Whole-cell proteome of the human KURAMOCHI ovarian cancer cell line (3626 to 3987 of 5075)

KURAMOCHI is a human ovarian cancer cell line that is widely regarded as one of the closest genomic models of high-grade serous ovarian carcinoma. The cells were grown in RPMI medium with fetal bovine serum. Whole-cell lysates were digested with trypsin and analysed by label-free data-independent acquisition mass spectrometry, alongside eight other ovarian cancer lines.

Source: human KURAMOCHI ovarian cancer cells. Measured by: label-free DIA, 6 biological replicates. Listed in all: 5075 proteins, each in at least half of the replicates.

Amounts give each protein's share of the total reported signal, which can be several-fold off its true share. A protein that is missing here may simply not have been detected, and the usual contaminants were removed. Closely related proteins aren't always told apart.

  ZNF148: 19 ppm
  PPP4R3B/PPP4R3A: 19 ppm
  TIGAR: 19 ppm
  SCAF4: 19 ppm
  SRBD1: 19 ppm
  BRD3: 19 ppm
  TBC1D17: 19 ppm
  TMEM230: 19 ppm
  RAB9A: 19 ppm, detected in 5 of 6
  AHDC1: 19 ppm
  STK38: 19 ppm
  RHOT1: 19 ppm
  ARFGEF2: 19 ppm
  POLR1G: 19 ppm
  ELMO2: 19 ppm
  PARP12: 19 ppm
  RRAS2: 19 ppm
  UBR5: 19 ppm
  RIPK1: 19 ppm
  RALB: 19 ppm
  WDR26: 19 ppm
  CYTH3: 19 ppm, detected in 5 of 6
  TMED4: 19 ppm
  TCF12: 19 ppm
  ANKRD28: 19 ppm
  BRD4: 19 ppm, detected in 5 of 6
  HTT: 19 ppm
  METTL3: 19 ppm
  COG4: 19 ppm
  TMEM30A: 19 ppm
  PIK3R4: 19 ppm
  CWC15: 19 ppm
  ASAP1: 19 ppm
  B4GALT1: 19 ppm
  NPC1: 19 ppm
  ANAPC1: 19 ppm
  FASTKD2: 19 ppm
  PTBP3: 19 ppm
  AHCYL2: 19 ppm
  LPCAT1: 19 ppm
  AGPAT3: 19 ppm
  NUDT4: 19 ppm
  TOM1L1: 19 ppm, detected in 5 of 6
  TENM3: 19 ppm
  BCCIP: 19 ppm
  UBL7: 19 ppm
  NIFK: 19 ppm
  RBBP6: 19 ppm
  DHX29: 19 ppm, detected in 5 of 6
  GPR107: 19 ppm
  CEMIP: 19 ppm, detected in 4 of 6
  FRG1: 19 ppm
  NDUFAF2: 19 ppm, detected in 4 of 6
  YPEL5: 19 ppm
  ARFIP2: 19 ppm, detected in 5 of 6
  IRF2BP1: 18 ppm
  NUDCD3: 18 ppm
  BLOC1S1: 18 ppm
  TSC22D4: 18 ppm
  YTHDF1: 18 ppm
  POLR2C: 18 ppm
  ACOX3: 18 ppm
  KATNA1: 18 ppm, detected in 3 of 6
  ODR4: 18 ppm
  MBIP: 18 ppm
  DDX60: 18 ppm
  AGO3/AGO2/AGO1: 18 ppm
  RACGAP1: 18 ppm
  EP300/CREBBP: 18 ppm, detected in 5 of 6
  C4A/C4B: 18 ppm
  SETD1A: 18 ppm
  TRMT5: 18 ppm
  PLRG1: 18 ppm
  APOL2: 18 ppm
  DIAPH2: 18 ppm, detected in 4 of 6
  UTP23: 18 ppm
  TMED1: 18 ppm
  NFYC: 18 ppm, detected in 4 of 6
  DGKA: 18 ppm
  HEG1: 18 ppm, detected in 5 of 6
  THYN1: 18 ppm
  ZMYND8: 18 ppm
  NOL6: 18 ppm
  NTMT1: 18 ppm
  RBM33: 18 ppm
  DECR2: 18 ppm
  RRM2B: 18 ppm
  POU2F1: 18 ppm
  IFIT3: 18 ppm
  CRTC2: 18 ppm
  ZMAT2: 18 ppm
  CDC27: 18 ppm
  AGFG2: 18 ppm
  NDUFS4: 18 ppm
  NGLY1: 18 ppm
  RABEP1: 18 ppm
  P3H3: 18 ppm
  WDR55: 18 ppm, detected in 5 of 6
  MAD1L1: 18 ppm
  RAB24: 18 ppm
  ACBD5: 18 ppm
  TRIM56: 18 ppm
  STRA6: 18 ppm
  PYGM: 18 ppm, detected in 4 of 6
  TASOR: 18 ppm
  BUD23: 18 ppm, detected in 5 of 6
  PHACTR4: 18 ppm
  NAB1: 18 ppm
  SLFN5: 18 ppm, detected in 5 of 6
  MDP1: 18 ppm
  UNG: 18 ppm
  NUCB2: 18 ppm
  FNTB: 18 ppm
  WDR74: 18 ppm
  SLC30A9: 18 ppm
  ARHGEF40: 17 ppm
  RBM7: 17 ppm
  FAM50A: 17 ppm, detected in 4 of 6
  DDX50: 17 ppm
  ALG9: 17 ppm
  KTI12: 17 ppm, detected in 5 of 6
  AP1G2: 17 ppm, detected in 4 of 6
  PKN1: 17 ppm
  DCPS: 17 ppm
  WDHD1: 17 ppm, detected in 5 of 6
  VPS53: 17 ppm
  DGLUCY: 17 ppm
  TPX2: 17 ppm
  UPF2: 17 ppm
  NQO2: 17 ppm, detected in 3 of 6
  NFKB1: 17 ppm
  CD44: 17 ppm
  EIF4E2: 17 ppm
  HECTD3: 17 ppm
  CHMP2A: 17 ppm
  LAD1: 17 ppm
  MYO9B: 17 ppm, detected in 5 of 6
  DPCD: 17 ppm
  CEP250: 17 ppm
  TMLHE: 17 ppm
  JAK1: 17 ppm
  RABEP2: 17 ppm, detected in 4 of 6
  ATG9A: 17 ppm
  MRPL33: 17 ppm
  PPP2R5C: 17 ppm
  ARSB: 17 ppm
  SMC6: 17 ppm, detected in 5 of 6
  DDX47: 17 ppm
  PPP3R1: 17 ppm
  AFF4: 17 ppm
  EYA4: 17 ppm
  GPKOW: 17 ppm
  ANLN: 17 ppm, detected in 5 of 6
  AGO1: 17 ppm
  FMNL2: 17 ppm
  DCK: 17 ppm
  CBFB: 17 ppm, detected in 5 of 6
  ZMYM2: 17 ppm
  WDR54: 17 ppm
  PSMG3: 17 ppm
  ATXN2: 17 ppm
  CHMP2B: 17 ppm, detected in 5 of 6
  SHROOM3: 17 ppm
  NOTCH2: 17 ppm
  HS2ST1: 17 ppm
  TAF2: 17 ppm
  CNOT3: 17 ppm
  UBAC2: 17 ppm
  TOLLIP: 17 ppm
  ITGA2: 17 ppm, detected in 5 of 6
  DCUN1D5: 17 ppm, detected in 5 of 6
  APLP2: 17 ppm
  NAA30: 17 ppm
  ARFGAP3: 17 ppm
  ERLIN1: 17 ppm
  ATP6V1D: 17 ppm
  EIF2B2: 17 ppm
  KIF3A: 17 ppm, detected in 5 of 6
  FANCI: 17 ppm
  KNTC1: 17 ppm
  BRCC3: 17 ppm, detected in 5 of 6
  STX10: 17 ppm, detected in 4 of 6
  EPM2AIP1: 17 ppm
  FAM114A2: 17 ppm
  SMN1: 17 ppm
  TFB1M: 17 ppm
  TRRAP: 17 ppm
  ELP2: 17 ppm
  RAB30: 17 ppm, detected in 4 of 6
  PRUNE1: 17 ppm
  GALNT7: 17 ppm, detected in 5 of 6
  APPL2: 17 ppm
  CUX1: 17 ppm
  STX16: 17 ppm
  HOOK1: 17 ppm
  CIP2A: 17 ppm
  DSCC1: 16 ppm
  FTSJ1: 16 ppm, detected in 5 of 6
  TRIM16: 16 ppm
  NOL11: 16 ppm
  ATP6V1F: 16 ppm, detected in 3 of 6
  ORC5: 16 ppm
  TBK1: 16 ppm
  SYDE1: 16 ppm, detected in 5 of 6
  RBPJ: 16 ppm, detected in 5 of 6
  MICALL2: 16 ppm
  IDH3G: 16 ppm
  CFAP298: 16 ppm
  SNRPC: 16 ppm, detected in 5 of 6
  PSMG2: 16 ppm
  NAA20: 16 ppm
  CKAP2: 16 ppm
  BTF3: 16 ppm
  FNDC3A: 16 ppm
  CAMK2G: 16 ppm, detected in 5 of 6
  HTRA2: 16 ppm
  RCOR1: 16 ppm
  PTPRG: 16 ppm
  SFN: 16 ppm
  FHOD1: 16 ppm
  SPG21: 16 ppm, detected in 5 of 6
  PARL: 16 ppm, detected in 5 of 6
  ALG6: 16 ppm
  VPS26B: 16 ppm
  PLCD3: 16 ppm
  POLR1A: 16 ppm
  COG6: 16 ppm
  TRIM33: 16 ppm
  DAG1: 16 ppm
  SLC12A2: 16 ppm
  TGFB2: 16 ppm
  SACS: 16 ppm
  CDC42EP4: 16 ppm
  FITM2: 16 ppm, detected in 5 of 6
  IRF9: 16 ppm
  SPTLC1: 16 ppm
  DOCK1: 16 ppm
  PCM1: 16 ppm
  AKAP9: 16 ppm, detected in 5 of 6
  ILVBL: 16 ppm
  EXOSC7: 16 ppm
  NCBP3: 16 ppm
  BCKDK: 16 ppm
  MLST8: 16 ppm
  MIEF1: 16 ppm, detected in 5 of 6
  MFSD10: 16 ppm, detected in 5 of 6
  VPS4B: 16 ppm
  MVB12A: 16 ppm, detected in 5 of 6
  DTD1: 16 ppm
  USP13: 16 ppm
  GPALPP1: 16 ppm
  ATP6AP2: 16 ppm
  PTGR1: 16 ppm
  DNAJC5: 16 ppm
  UXS1: 16 ppm, detected in 5 of 6
  INTS9: 16 ppm, detected in 5 of 6
  TMX4: 16 ppm, detected in 4 of 6
  SEC61G: 16 ppm
  ACADS: 16 ppm
  CPNE4: 16 ppm
  RAB35: 16 ppm
  ARHGEF16: 16 ppm
  B3GALT6: 16 ppm, detected in 5 of 6
  SMAP: 16 ppm
  MGAT1: 16 ppm
  ITPR3: 16 ppm
  CASP7: 16 ppm
  NCOA7: 16 ppm
  LARP7: 16 ppm
  SEL1L: 16 ppm
  CANT1: 16 ppm, detected in 4 of 6
  AGAP3: 16 ppm
  MRPS5: 16 ppm
  ACTR10: 16 ppm
  POLR1F: 16 ppm, detected in 3 of 6
  KNOP1: 16 ppm
  SETD3: 16 ppm, detected in 5 of 6
  TMEM63A: 16 ppm
  FGD4: 16 ppm
  CTNNAL1: 16 ppm, detected in 4 of 6
  ASNS: 16 ppm
  UACA: 16 ppm
  COMMD10: 16 ppm
  PIK3C3: 15 ppm
  NDUFA8: 15 ppm
  ZMYM4: 15 ppm
  RMND5A: 15 ppm, detected in 5 of 6
  PYGO2: 15 ppm
  TIMM21: 15 ppm
  TRMT6: 15 ppm
  CDK4: 15 ppm
  CHID1: 15 ppm
  TRIO: 15 ppm
  GLT8D1: 15 ppm
  PRORP: 15 ppm
  MRPS18C: 15 ppm, detected in 5 of 6
  COMMD4: 15 ppm
  TOX4: 15 ppm, detected in 5 of 6
  SCFD2: 15 ppm
  PRP4K: 15 ppm
  AVEN: 15 ppm
  NOC3L: 15 ppm, detected in 5 of 6
  TTI2: 15 ppm
  MYORG: 15 ppm
  MICAL3: 15 ppm
  ZNF687: 15 ppm
  METTL26: 15 ppm
  IFI35: 15 ppm, detected in 3 of 6
  LNPEP: 15 ppm
  NF1: 15 ppm
  TOR1A: 15 ppm, detected in 5 of 6
  UTP20: 15 ppm
  UBE2J1: 15 ppm
  ANAPC2: 15 ppm
  MCM3AP: 15 ppm, detected in 5 of 6
  EPN2: 15 ppm
  ZC3H7B: 15 ppm
  MRPL57: 15 ppm
  PPP1R3D: 15 ppm, detected in 5 of 6
  PXMP2: 15 ppm, detected in 4 of 6
  POM121C: 15 ppm
  CDKN2AIPNL: 15 ppm, detected in 5 of 6
  BAG5: 15 ppm
  SPATS2: 15 ppm
  GMPR: 15 ppm
  COMMD1: 15 ppm
  RAB2B: 15 ppm
  URB2: 15 ppm
  INPP5K: 15 ppm
  WTAP: 15 ppm
  MMAB: 15 ppm
  CRNKL1: 15 ppm
  NUP58: 15 ppm
  DCTD: 15 ppm
  DHX36: 15 ppm
  MTFR1L: 15 ppm
  RABGEF1: 15 ppm
  SLX9: 15 ppm, detected in 5 of 6
  THOC5: 15 ppm, detected in 5 of 6
  NDC80: 15 ppm
  SULT1A3/SULT1A4: 15 ppm
  MTMR6: 15 ppm, detected in 5 of 6
  LEO1: 15 ppm
  MYO5B: 15 ppm
  DYNC2H1: 15 ppm
  TELO2: 15 ppm
  SMG9: 15 ppm
  STRIP1: 15 ppm
  ATG4B: 15 ppm
  RNASEH2A: 15 ppm
  REPS1: 15 ppm
  MED23: 15 ppm
  SMG6: 15 ppm
  PPP4R2: 15 ppm
  EEF2K: 15 ppm
  UTP14A: 15 ppm
  ITPR2: 15 ppm
  PARS2: 15 ppm
  FPGS: 15 ppm
  TBCEL: 15 ppm
  BRD1: 15 ppm, detected in 5 of 6
  MINDY3: 15 ppm, detected in 4 of 6